## LPL1 Lipid droplet phospholipase 1, Saccharomyces cerevisiae [Q08448]

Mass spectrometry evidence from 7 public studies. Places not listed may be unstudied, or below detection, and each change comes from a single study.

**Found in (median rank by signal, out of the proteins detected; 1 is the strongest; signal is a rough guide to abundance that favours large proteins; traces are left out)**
* cultured cells — no. 2500 of 3900 (5 studies, 1800 to 2700)

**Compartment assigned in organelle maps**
* endoplasmic reticulum (UniProt gives lipid droplet and membrane) — yeast cells

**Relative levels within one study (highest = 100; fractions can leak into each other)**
* fractions of cultured cells: ER membranes, Rtn1 immunoisolation 100, carbonate-washed membranes 29, crude membranes 13, whole 10

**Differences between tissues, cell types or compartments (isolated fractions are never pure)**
* Elo3-isolated ER membranes vs whole cell lysate — Saccharomyces cerevisiae cells expressing Elo3 bait grown in SCD complete medium — 12× higher (n=3)
* Rtn1-isolated ER membranes vs whole cell lysate — Saccharomyces cerevisiae cells expressing Rtn1 bait grown in SCD complete medium — 9.6× higher (n=3)